## Saccharomyces cerevisiae Acetyl-CoA carboxylase, mitochondrial (HFA1)

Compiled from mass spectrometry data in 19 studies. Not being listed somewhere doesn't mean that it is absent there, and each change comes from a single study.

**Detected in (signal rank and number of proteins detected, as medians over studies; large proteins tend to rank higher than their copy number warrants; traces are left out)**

  cultured cells: no. 1700 of 3700 (16 studies, middle half 1000 to 2400)

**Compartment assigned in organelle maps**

  mitochondrion: yeast cells

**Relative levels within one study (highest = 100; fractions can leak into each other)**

  fractions of cultured cells: 3,000 g pellet 100, 78,000 g pellet 79, 1,000 g pellet 76, 12,000 g pellet 24, down to 6,000 g pellet 12

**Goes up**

  W303 Saccharomyces cerevisiae cells synchronized in G1 with alpha factor and released | nocodazole mitotic arrest (90 min) vs early S-phase (30 min) after release from G1 | 1.5× (n=3)
  Saccharomyces cerevisiae cells | ethanol vs glucose as carbon source, wild type | 1.8× (n=4)

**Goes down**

  haploid Saccharomyces cerevisiae cells grown in SCD medium | prior heat shock vs no heat shock, 1 h glucose starvation | 2.2× (n=4)

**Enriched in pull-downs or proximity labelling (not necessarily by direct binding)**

  anti-FLAG pull-downs from Saccharomyces cerevisiae cells | FLAG-tagged Jlp2 pull-down vs HA-tagged Jlp2 control | 14× (n=4)